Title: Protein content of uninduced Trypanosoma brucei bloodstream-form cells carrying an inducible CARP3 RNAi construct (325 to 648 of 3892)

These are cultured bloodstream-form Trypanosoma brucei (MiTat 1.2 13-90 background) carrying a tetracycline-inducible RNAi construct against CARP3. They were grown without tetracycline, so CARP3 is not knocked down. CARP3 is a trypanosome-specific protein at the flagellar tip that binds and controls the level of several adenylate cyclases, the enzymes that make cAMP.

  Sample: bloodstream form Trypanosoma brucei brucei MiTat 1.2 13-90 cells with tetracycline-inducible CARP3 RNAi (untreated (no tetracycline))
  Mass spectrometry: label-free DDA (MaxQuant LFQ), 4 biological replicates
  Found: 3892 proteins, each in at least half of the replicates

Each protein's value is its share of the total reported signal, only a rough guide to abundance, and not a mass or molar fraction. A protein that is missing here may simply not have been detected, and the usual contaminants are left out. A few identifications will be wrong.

Tb927.6.5130 (60S acidic ribosomal protein P2, putative): 0.056%; PBP1 (PAB1-binding protein 1): 0.056%; Tb927.10.6370 (60S ribosomal proteins L37, putative): 0.055%; Tb927.11.11725 (ribosomal protein S14p/S29e): 0.055%; MKT1 (Post-transcriptional regulator MKT1): 0.055%; Tb927.11.16730 (dihydrolipoyl dehydrogenase): 0.055%; Tb927.7.3620 (tyrosyl-tRNA synthetase): 0.055%; Tb927.10.3710 (proteasome activator protein PA26): 0.054%; Tb927.8.1510 (ATP-dependent RNA helicase DBP2B, putative): 0.054%; Tb927.11.4450 (ALBA-Domain Protein): 0.054%; Tb927.11.3570 (metallo-peptidase, Clan MA(E) Family M1): 0.054%; Tb927.10.14790 (metallo-peptidase, Clan MG, Family M24): 0.054%; Tb927.9.13990 (RNA-binding protein, putative): 0.054%; Tb927.10.12510 (P-type H+-ATPase, putative): 0.054%; Tb927.9.8950 (metallo- peptidase, Clan M- Family M48): 0.054%; Tb927.11.2470 (metallo-peptidase, Clan MF, Family M17): 0.053%; Tb927.2.5980 (chaperone protein ClpB1, putative): 0.053%; Tb927.11.7080 (acidocalcisomal pyrophosphatase): 0.053%; Tb927.10.14160 (Aquaglyceroporin 3): 0.053%; Tb927.8.3100 (coronin, putative): 0.053%.
Tb927.9.15210 (ribosomal protein L36, putative): 0.053%; Tb927.11.900 (isocitrate dehydrogenase, putative): 0.052%; Tb927.11.6170 (protein transport protein SEC31, putative): 0.052%; Tb927.7.4570 (inosine-guanine nucleoside hydrolase): 0.052%; Tb927.10.10850 (Protein argonaute-1): 0.052%; Tb927.11.5450 (malic enzyme): 0.052%; Tb927.6.1800 (protein phosphatase 2C, putative): 0.051%; Tb927.6.2360 (adenosine kinase, putative): 0.051%; Tb927.11.10030 (60S ribosomal protein L29, putative): 0.051%; Tb927.11.8150 (ULK family pseudokinase, putative): 0.051%, found in 3 of 4; Tb927.9.5320 (nucleolar RNA binding protein, putative): 0.051%; Tb10.v4.0035 (stress-inducible protein STI1-like, putative): 0.051%; Tb927.11.1890 (Serine-threonine kinase receptor-associated protein, putative): 0.051%; Tb927.11.670 (epsinR): 0.051%; Tb927.11.3310 (ubiquitin-conjugating enzyme, putative): 0.051%; Tb927.10.2640 (intraflagellar transport protein 81): 0.05%; Tb927.11.14300 (Dynein intermediate chain, axonemal): 0.05%; Tb927.9.8740 (Double RNA binding domain protein 3): 0.05%; Tb927.11.5440 (NADP-dependent malic enzyme, cytosolic): 0.05%; Tb927.4.760 (AP-1 adapter complex gamma subunit, putative): 0.05%.
Tb927.11.2500 (Metallocarboxypeptidase 1): 0.05%; Tb927.9.9100 (hypothetical protein, conserved): 0.05%; Tb927.9.9780 (peptidyl-prolyl cis-trans isomerase (cyclophilin- 40), putative): 0.05%; Tb927.7.5180 (60S ribosomal protein L23a, putative): 0.05%; Tb927.9.7720 (predicted tetratricopeptide repeat protein): 0.049%; Tb927.3.3300 (Flagellum attachment zone protein 19): 0.049%; Tb927.11.2400 (Flabarin-like protein): 0.049%; Tb927.8.2030 (Posterior and Ventral Edge protein 1): 0.049%; Tb927.8.2520 (acetyl-CoA synthetase, putative): 0.048%; Tb927.3.5060 (Ankyrin repeats (many copies)/Ankyrin repeats (3 copies), putative): 0.048%; Tb927.9.2520 (microtubule-associated protein): 0.047%; Tb927.11.7840 (ribonucleoside-diphosphate reductase large chain): 0.047%; Tb927.11.14950 (zinc finger protein 2): 0.047%; Tb927.10.5030 (ubiquitin/ribosomal protein S27a, putative): 0.047%; Tb927.5.630 (acidic phosphatase, putative): 0.047%; Tb927.4.2030 (DNA/RNA-binding protein Alba 4): 0.046%; Tb927.10.840 (Flagellum attachment zone protein 6): 0.046%; Tb927.3.5340 (Hsc70-interacting protein (Hip), putative): 0.046%; Tb927.8.4500 (Eukaryotic translation initiation factor 4 gamma 5): 0.046%; Tb927.11.14100 (Double RNA-binding domain containing protein 4): 0.046%.
Tb927.6.4440 (RNA-binding protein 42 (RNA-binding motif protein 42)): 0.046%; Tb927.2.280 (retrotransposon hot spot protein 2 (RHS2), putative): 0.046%; Tb927.7.7040 (methylthioadenosine phosphorylase, putative): 0.046%; Tb927.7.4420 (proteasome alpha 3 subunit, putative): 0.046%; Tb927.3.4680 (RAB GDP dissociation inhibitor alpha, putative): 0.045%; Tb927.11.15100: 0.045%; Tb927.11.9400 (hypothetical protein, conserved): 0.045%; Tb927.10.8270 (eukaryotic translation initiation factor 3 subunit c): 0.045%; Tb927.9.9550 (conserved protein, unknown function): 0.045%; Tb927.4.870 (dynein heavy chain, putative): 0.045%; Tb927.6.950 (cysteinyl-tRNA synthetase, putative): 0.045%; Tb927.10.1500 (methionyl-tRNA synthetase, putative): 0.045%; Tb927.2.4330 (paraflagellar rod protein 5, putative): 0.044%; Tb927.6.3940 (Autophagy-related protein 27, putative): 0.044%; Tb11.v5.0731 (65 kDa invariant surface glycoprotein, putative): 0.044%; Tb927.8.6060 (2-amino-3-ketobutyrate coenzyme A ligase): 0.044%; Tb927.5.1610 (60S ribosomal protein L13a, putative): 0.044%; Tb927.3.3490 (High mobility group protein TDP1): 0.044%; Tb927.5.3030 (Intraflagellar transport protein 121): 0.043%; Tb927.9.5150 (ribosomal protein S6, putative): 0.043%.
Tb927.8.3750 (nucleolar protein 56): 0.043%; Tb927.2.4230 (NUP-1 protein, putative): 0.043%; Tb927.6.3100 (Intraflagellar transport complex B protein 46 C terminal, putative): 0.043%; Tb927.6.4370 (eukaryotic translation initiation factor 3 subunit d): 0.043%; Tb927.7.2190 (translocon-associated protein (TRAP), alpha subunit, putative): 0.043%; Tb927.3.4790 (Aminopeptidase M1, putative): 0.043%; Tb927.7.6910 (Phosphatidylinositol 4-phosphate 5-kinase, putative): 0.043%; Tb927.10.13710 (Activator of Hsp90 ATPase, N-terminal/Activator of Hsp90 ATPase homolog 1-like protein, putative): 0.043%; Tb927.5.4460 (Major vault protein): 0.043%; Tb927.10.2240 (RNA binding protein): 0.043%; Tb927.10.13630 (glucosidase, putative): 0.042%; Tb927.11.2360 (phenylalanyl-tRNA synthetase (beta subunit), putative): 0.042%; Tb927.3.5490 (Putative intraflagellar transport protein B2): 0.042%; Tb927.5.4480 (paraflagellar rod component par4, putative): 0.042%; Tb927.5.1710 (ATP synthase F(0) complex subunit B, mitochondrial, putative): 0.042%; Tb927.6.2200 (DJ-1 family protein, putative): 0.042%; Tb927.5.3810 (orotidine-5-phosphate decarboxylase/orotate phosphoribosyltransferase, putative): 0.042%; Tb927.10.3200 (U2 splicing auxiliary factor, putative): 0.042%; Tb927.2.6090 (60S ribosomal protein L44): 0.042%; Tb927.11.13250 (eukaryotic translation initiation factor 2 gamma, putative): 0.041%.
Tb927.9.5190 (proliferative cell nuclear antigen (PCNA), putative): 0.041%; Tb927.10.14780 (Canertinib-binding protein kinase 1): 0.041%; Tb927.7.1050 (40S ribosomal protein S16, putative): 0.041%; Tb927.1.4830 (phospholipase A1): 0.041%; Tb927.3.3790 (hypothetical protein, conserved): 0.041%; Tb927.5.4420 (nucleolar RNA helicase II, putative): 0.041%; Tb927.4.450 (coatomer alpha subunit, putative): 0.041%; Tb927.10.230 (proteasome subunit alpha type-5, putative): 0.04%; Tb927.3.1370 (40S ribosomal protein S25, putative): 0.04%; Tb927.7.4290 (Nuclear distribution protein C homolog): 0.04%; Tb927.4.1270 (ruvB-like DNA helicase, putative): 0.04%; Tb927.3.5520 (26S proteasome regulatory non-ATPase subunit): 0.04%; Tb927.11.1450 (2-oxoglutarate dehydrogenase E1 component, putative): 0.04%; Tb927.11.11680 (2-oxoglutarate dehydrogenase E2 component, putative): 0.04%; Tb927.11.12850 (oligopeptidase b): 0.04%; Tb927.10.2530 (adenylate kinase, putative): 0.039%; Tb927.10.290 (proteasome alpha 2 subunit, putative): 0.039%; Tb927.9.5900 (glutamate dehydrogenase): 0.039%; Tb927.2.3030 (ATP-dependent Clp protease subunit, heat shock protein 78 (HSP78), putative): 0.039%; Tb927.11.13280 (Guide RNA binding protein 25): 0.039%.
Tb927.9.5730 (nucleosome assembly protein-like protein): 0.039%; Tb927.4.2000 (ruvB-like DNA helicase, putative): 0.039%; Tb927.4.2310 (asparaginyl-tRNA synthetase, putative): 0.039%; Tb927.6.4000 (small glutamine-rich tetratricopeptide repeat protein, putative): 0.039%; Tb927.5.2850 (radial spoke protein RSP2, putative): 0.039%; Tb11.1220 (IQ calmodulin-binding protein): 0.038%; Tb927.10.14700 (hypothetical protein, conserved): 0.038%; Tb927.8.4580 (Basal body protein): 0.038%; Tb927.9.9290 (polyadenylate-binding protein 1): 0.038%; Tb927.6.700 (alanyl-tRNA synthetase, putative): 0.038%; Tb927.1.2570 (coatomer beta subunit): 0.038%; Tb927.11.8440 (haloacid dehalogenase-like hydrolase, putative): 0.038%; Tb927.11.12530 (Flagellum attachment zone protein 3): 0.038%; Tb927.9.10010 (chaperone protein DnaJ, putative): 0.038%; Tb927.9.7620 (60S ribosomal protein L11, putative): 0.038%; Tb927.9.10310 (mitochondrial carrier protein 11): 0.037%; Tb927.11.14880 (Paraflagellar Rod Proteome Component 9, putative): 0.037%; Tb927.7.3370 (Intraflagellar transport protein 74, putative): 0.037%; Tb927.8.4330 (small GTP-binding protein Rab11): 0.037%; Tb927.6.1880 (aspartyl-tRNA synthetase, putative): 0.037%.
Tb927.6.2640 (importin alpha subunit, putative): 0.037%; Tb927.3.3690 (flagellar radial spoke protein-like, putative): 0.037%; Tb927.3.3190 (Serine/threonine-protein kinase NEK7, putative): 0.037%; Tb927.8.1170 (eukaryotic translation initiation factor 3 subunit h): 0.036%; Tb927.10.6410 (DNA mismatch repair protein MSH6, putative): 0.036%, found in 3 of 4; Tb927.11.11220 (dynein heavy chain, putative): 0.036%; Tb927.11.715 (dynein light chain LC8, putative): 0.036%; Tb927.7.6890 (methyltransferase domain containing protein, putative): 0.036%; Tb05.5K5.420 (variant surface glycoprotein (VSG, pseudogene), putative): 0.036%; Tb927.11.6510 (40S ribosomal protein S21, putative): 0.036%; Tb927.11.10540 (hypothetical protein, conserved): 0.036%; Tb927.2.1680 (peptidyl-prolyl cis-trans isomerase, putative): 0.036%; Tb927.11.1990 (arginyl-tRNA synthetase, putative): 0.036%; Tb927.9.3770 (hypothetical protein, conserved): 0.036%; Tb927.11.260 (Putative intraflagellar transport protein F6): 0.036%; Tb927.10.5140 (Mitogen-activated protein kinase 6): 0.036%; Tb927.5.1660 (pyruvate dehydrogenase phosphatase, putative): 0.036%; Tb927.11.14620 (expression site-associated gene 2 (ESAG2) protein, putative): 0.035%; Tb927.10.8040 (beta adaptin, putative): 0.035%; Tb11.v5.0196 (Proteasome subunit A N-terminal signature/Proteasome subunit, putative): 0.035%.
Tb927.10.1390 (Hypoxanthine-guanine-xanthine phosphoribosyltransferase): 0.035%; Tb927.1.420 (retrotransposon hot spot protein 5 (RHS5), putative): 0.035%; Tb927.3.3130 (Present in the outer mitochondrial membrane proteome 24): 0.035%; Tb927.10.13280 (hypothetical protein, conserved): 0.035%; Tb927.5.4380 (Kinetoplastid-specific Protein Phosphatase 1): 0.035%; Tb927.10.2900 (importin beta-1 subunit, putative): 0.035%; Tb927.11.4210 (U-box domain containing protein, putative): 0.035%; Tb927.3.3410 (aspartyl aminopeptidase, putative): 0.035%; Tb927.11.2300 (eukaryotic peptide chain release factor subunit 1, putative): 0.034%; Tb927.9.4960 (hypothetical protein, conserved): 0.034%; Tb927.10.14180 (protein transport protein SEC13): 0.034%; Tb927.2.2770 (hypothetical protein, conserved): 0.034%; Tb927.10.2770 (eukaryotic translation initiation factor 5, putative): 0.034%; Tb927.5.550 (V-type proton ATPase subunit D, putative): 0.034%; Tb927.6.2740 (pyridoxal kinase): 0.034%; Tb927.2.5270 (dynein heavy chain, putative): 0.034%; Tb927.3.780 (proteasome alpha 7 subunit): 0.034%; Tb927.9.9210 (60S ribosomal protein L37, putative): 0.033%; Tb927.8.3770 (Mitogen-activated protein kinase 10, putative): 0.033%; Tb927.8.2740 (mitochondrial RNA binding protein): 0.033%.
Tb927.8.4280 (nuclear transport factor 2, putative): 0.033%; Tb927.2.5910 (40S ribosomal protein S13, putative): 0.033%; Tb927.11.13230 (VAMP-associated protein, putative): 0.033%; Tb927.11.3030 (phosphoribosylpyrophosphate synthetase, putative): 0.033%; Tb927.5.2090 (kinesin, putative): 0.033%; Tb927.10.9800 (60S ribosomal protein L22): 0.033%; Tb927.11.12150 (flagellar pocket cytoskeletal protein bilbo1): 0.033%; Tb927.3.3750 (paraflagellar rod component, putative): 0.033%; Tb927.5.4560 (guanine deaminase, putative): 0.032%; Tb927.11.9420 (ATP synthase, putative): 0.032%; Tb927.8.1210 (hypothetical protein, conserved): 0.032%; Tb927.2.5660 (adenylate kinase, putative): 0.032%; Tb927.10.11760 (pumilio/PUF RNA binding protein 6): 0.032%; Tb927.10.1040 (serine peptidase, Clan SC, Family S10): 0.032%; Tb927.11.9980 (2-oxoglutarate dehydrogenase E1 component, putative): 0.032%; Tb927.11.11590 (Eukaryotic translation initiation factor 3 subunit E): 0.032%; Tb927.10.2490 (glucose-6-phosphate 1-dehydrogenase): 0.032%; Tb927.7.1780 (Adenine phosphoribosyltransferase, putative): 0.032%; Tb927.10.12660 (pumilio/PUF RNA binding protein 2): 0.032%; Tb927.7.240 (40S ribosomal protein S33, putative): 0.031%.
Tb927.2.3780 (translation initiation factor IF-2, putative): 0.031%; Tb927.6.1770 (kinesin, putative): 0.031%; Tb927.10.12590 (hypothetical protein, conserved): 0.031%; Tb927.1.180 (retrotransposon hot spot protein 1 (RHS1), putative): 0.031%; Tb927.6.2420 (p22 protein precursor): 0.031%; Tb927.3.1790 (pyruvate dehydrogenase E1 beta subunit, putative): 0.031%; Tb927.3.5620 (Facilitates chromatin transcription complex subunit spt16): 0.031%; Tb927.11.1740 (intraflagellar transport protein 88): 0.031%; Tb927.9.5210 (glutaminyl-tRNA synthetase, putative): 0.031%; Tb927.10.14510 (root hair defective 3 GTP-binding protein (RHD3), putative): 0.031%; Tb927.9.2900 (U3 small nucleolar RNA-associated protein 10, putative): 0.031%; Tb927.1.2230 (small myristoylated protein 1-1): 0.031%; Tb927.9.9450 (zinc finger protein family member, putative): 0.031%; Tb927.8.7980 (Pyrophosphate-energized vacuolar membrane proton pump 2, putative): 0.031%; Tb927.11.14120 (phenylalanyl-tRNA synthetase alpha chain, putative): 0.031%; Tb927.8.3790 (paraflagellar rod component, putative): 0.03%; PIFTC3 (Intraflagellar transport protein 56 homolog): 0.03%; Tb927.11.8200 (ribosomal protein S26, putative): 0.03%; Tb927.2.6000 (glycosylphosphatidylinositol-specific phospholipase C): 0.03%; Tb927.7.920 (Inner arm dynein 5-1): 0.03%.
Tb927.10.5350 (dynein heavy chain, putative): 0.03%; Tb927.11.15140 (bilobe region protein, putative): 0.03%; Tb927.1.1670 (ARM-like helical domain-containing protein): 0.03%; Tb927.8.2630 (kinesin-C): 0.03%; Tb927.2.2160 (paraflagellar rod component, putative): 0.03%; Tb927.9.15460 (calcium motive p-type ATPase, putative): 0.03%; Tb927.4.1860 (ribosomal protein S19, putative): 0.03%; Tb927.6.4320 (Protein of unknown function (DUF2817), putative): 0.03%; Tb927.3.2310 (parkin coregulated gene protein): 0.029%; Tb927.7.3630 (TPR-repeat-containing chaperone protein DNAJ, putative): 0.029%; Tb927.7.3980 (tc40 antigen-like): 0.029%; Tb927.5.1460 (Possible lysine decarboxylase, putative): 0.029%; Tb927.7.3740 (SUMO-interacting motif-containing protein): 0.029%; Tb11.v5.0540 (amino acid transporter 8, putative): 0.029%; Tb927.10.8540 (chaperone protein DnaJ, putative): 0.029%; Tb927.1.1560 (vesicular-fusion protein nsf, putative): 0.029%; Tb927.10.170 (pseudouridine synthase, Cbf5p): 0.029%; Tb927.4.3890 (ATP-dependent RNA helicase, putative): 0.029%; Tb927.11.5000 (Dynein intermediate chain 1, axonemal): 0.029%; Tb927.11.11480 (Trichohyalin, putative): 0.029%.
Tb927.3.1920 (General negative regulator of transcription subunit 5): 0.029%; Tb927.11.11900 (Coatomer subunit gamma): 0.029%; Tb927.11.7020 (proteasome alpha 7 subunit, putative): 0.029%; Tb927.8.7410 (calreticulin, putative): 0.028%; Tb927.9.4500 (heat shock protein, putative): 0.028%; Tb927.11.3500 (Dpy-30 motif containing protein, putative): 0.028%; Tb927.9.6130 (calmodulin, putative): 0.028%; Tb927.4.430 (proteasome beta 7 subunit): 0.028%; Tb927.10.11470 (hypothetical protein, conserved): 0.028%, found in 3 of 4; Tb927.11.6370 (leucine-rich repeat protein (LRRP), putative): 0.028%; Tb927.11.8160 (dynein heavy chain, putative): 0.028%; Tb927.11.5300 (Kinesin-13 3, putative): 0.028%; Tb927.10.14030 (hypothetical protein, conserved): 0.028%; Tb927.10.11310 (intraflagellar transport protein 57/55): 0.028%; Tb927.10.12960 (Ras-related protein Rab5A): 0.028%; Tb927.8.980 (phosphoacetylglucosamine mutase): 0.028%; Tb927.3.4040 (Ankyrin repeats (3 copies), putative): 0.028%; Tb927.3.1110 (Putative intraflagellar transport protein A1): 0.028%; Tb927.9.11050 (4E-interacting protein, putative): 0.028%; Tb927.6.4020 (hypothetical protein, conserved): 0.028%.
Tb927.10.5670 (N-acetyltransferase subunit Nat1, putative): 0.027%; Tb927.5.295b (retrotransposon hotspot (RHS) protein 1): 0.027%; Tb927.10.2190 (Protein of unknown function (DUF667), putative): 0.027%; Tb927.10.390 (DUF2407 ubiquitin-like domain containing protein, putative): 0.027%; Tb927.11.16810 (dynein light intermediate chain D1bLIC, putative): 0.027%; Tb927.9.8720 (fructose-1,6-bisphosphatase): 0.027%; Tb927.11.15420 (eukaryotic translation initiation factor 3 subunit k): 0.027%; Tb927.10.14470 (intraflagellar transport protein 140): 0.027%; Tb927.10.15180 (nucleosome assembly protein, putative): 0.027%; Tb927.10.14630 (fibrillarin, putative): 0.027%; Tb927.9.9060 (Lsm12 protein, putative): 0.027%; Tb927.3.5020 (Flagellar Member 6): 0.027%; Tb927.7.4910 (hypothetical protein, conserved): 0.027%; Tb927.7.2570 (guide RNA associated protein, GAP2): 0.027%; Tb927.11.1710 (guide RNA-binding protein of 21 kDa): 0.027%; Tb927.11.10560 (eukaryotic translation initiation factor 4 gamma 4): 0.027%; Tb927.8.4210 (basal body component, putative): 0.027%; Tb927.6.1090 (proteasome regulatory ATPase subunit 3): 0.027%; Tb927.10.1990 (major vault protein, putative): 0.026%; Tb927.11.10690 (hypothetical protein, conserved): 0.026%.
Tb927.3.3830 (hypothetical protein, conserved): 0.026%; Tb927.3.4630 (UDP-glucose:glycoprotein glucosyltransferase, putative): 0.026%; Tb927.10.7500 (fibrillarin): 0.026%; Tb11.v5.0365 (hypothetical protein, conserved): 0.026%; Tb927.4.1930 (eukaryotic translation initiation factor 3 subunit g): 0.026%; Tb927.3.1590 (mitochondrial RNA binding complex 1 subunit): 0.026%; Tb927.11.13520 (hypothetical protein, conserved): 0.026%; Tb927.9.14370 (60S ribosomal protein L26, putative): 0.026%; Tb927.8.2080 (Fungal tRNA ligase phosphodiesterase domain containing protein, putative): 0.026%; Tb927.4.750 (50S ribosomal protein L7Ae, putative): 0.026%; Tb927.7.6770 (Acyl CoA binding protein, putative): 0.026%; Tb927.10.12040 (mitogen-activated protein kinase 11, putative): 0.026%; Tb927.9.1750 (Fibronectin type III domain containing protein, putative): 0.026%; Tb927.10.2730 (START domain containing protein, putative): 0.026%; Tb11.v5.0480 (DNA-directed RNA polymerase, alpha subunit, putative): 0.026%; Tb927.11.15680 (hypothetical protein, conserved): 0.025%; Tb927.10.4640 (eukaryotic translation initiation factor 3 subunit l): 0.025%; Tb927.6.2170 (co-chaperone GrpE, putative): 0.025%; Tb927.4.4280 (hypothetical protein, conserved): 0.025%; Tb927.10.13720 (RNA-binding protein 29, putative): 0.025%.
Tb927.8.2820 (hypothetical protein, conserved): 0.025%; Tb927.8.7400 (RNA polymerase IIA largest subunit): 0.025%; Tb927.6.1570 (2-hydroxy-3-oxopropionate reductase, putative): 0.025%; Tb927.11.3740 (proteasome regulatory ATPase subunit 2): 0.025%; Tb927.3.5090 (tryparedoxin 2, putative): 0.025%; Tb927.9.11000 (ras-related protein RAB7, putative): 0.025%; Tb927.5.3560 (vesicle-associated membrane protein, putative): 0.025%; Tb927.9.9670 (proteasome alpha 1 subunit, putative): 0.025%; Tb927.8.4220 (hypothetical protein, conserved): 0.025%; Tb927.11.7900 (mitochondrial RNA binding protein 16): 0.025%; Tb927.4.2760 (Protein of unknown function (DUF3808), putative): 0.025%; Tb927.2.3580 (transcription elongation factor s-II, putative): 0.025%; Tb927.10.14770 (Associated kinase of Tb14-3-3): 0.025%; Tb927.10.15330 (CYTH domain containing protein, putative): 0.025%; Tb927.11.11460 (Mitochondrial import receptor subunit ATOM69): 0.025%; Tb927.11.4480 (Flagellar radial spoke protein 4/6): 0.024%; Tb927.11.4860 (Ring finger domain containing protein, putative): 0.024%; Tb927.5.1930 (signal peptidase subunit, putative): 0.024%; Tb927.1.2750 (Uncharacterized protein): 0.024%; Tb927.11.16830 (Rab-like 5, small G protein): 0.024%.
Tb927.9.11100 (cAMP-dependent protein kinase catalytic subunit 1): 0.024%; Tb927.8.6430 (hypothetical protein, conserved): 0.024%; Tb927.1.3200 (Suppressor of G2 allele of SKP1, putative): 0.024%; Tb927.7.5750 (Anaphase promoting complex-associated Protein AP2): 0.024%, found in 3 of 4.